Title: PF3D7_1468200, Telomere length and silencing protein 1, putative in Plasmodium falciparum

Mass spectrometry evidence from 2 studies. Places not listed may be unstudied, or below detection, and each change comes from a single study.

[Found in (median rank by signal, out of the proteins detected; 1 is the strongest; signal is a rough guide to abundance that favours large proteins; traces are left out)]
gametocytes; #2800 of 4300 (1 study)
cultured cells; #2800 of 4100 (1 study)
asexual blood stage (Plasmodium falciparum with Homo sapiens); #3700 of 5900 (1 study)